**Lipid species in a human giant cell tumour cell line**

A single giant cell tumour cell line from the Cancer Cell Line Encyclopedia was cultured without treatment, washed and extracted with isopropanol. Lipids were profiled by targeted reversed-phase LC-MS in positive ion mode on a triple quadrupole. Giant cell tumour of bone, the best-known form of this tumour type, is usually benign but locally aggressive, and its proliferating component is mesenchymal stromal cells.

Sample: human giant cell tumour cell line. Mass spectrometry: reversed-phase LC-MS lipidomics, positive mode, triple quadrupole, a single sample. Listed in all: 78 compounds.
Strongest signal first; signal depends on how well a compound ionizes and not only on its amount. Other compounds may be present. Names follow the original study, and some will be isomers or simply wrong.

PC 34:1; SM 34:1;O2; PC 32:1; PC 36:1; PC 32:0; PC 34:2; PC 36:2; SM with a 24:1 acyl chain; PC 38:2; PC 36:4; PC 38:4; LPC 20:3; SM 40:1;O2; PC 36:3; PC 38:5; SM with a 22:1 acyl chain.
PC 38:6; LPC 18:0; SM 34:2;O2; DG 34:2; TG 52:2; PC 32:2; TG 50:1; SM with a 24:0 acyl chain; TG 52:1; TG 50:2; TG 54:5; TG 52:3; SM with a 14:0 acyl chain; LPC 16:0; SM with a 18:0 acyl chain; TG 54:6.
TG 54:2; TG 54:4; TG 54:3; TG 56:6; PC 34:3; TG 48:1; TG 52:4; SM with a 18:1 acyl chain; TG 56:5; TG 48:2; TG 50:3; TG 56:4; TG 54:7; CE 18:1; TG 52:5; LPC 20:4.
TG 50:0; TG 58:7; CE 22:6; LPC 18:1; TG 56:8; TG 56:3; TG 58:6; CE 20:4; TG 58:8; TG 48:0; CE 20:5; DG 36:1; TG 54:1; TG 56:7; PC 34:4; TG 46:1.
DG 34:1; LPE 22:6; CE 20:3; TG 46:0; CE 18:0; CE 18:2; TG 56:2; LPE 16:0; LPC 16:1; CE 16:1; CE 16:0; DG 36:2; LPE 18:1; TG 48:3.

PC 34:1 and the sphingomyelin SM 34:1 are the most intense species, with fully saturated PC 32:0 also prominent. Because only one cell line was profiled, the list describes that line rather than the tumour type as a whole.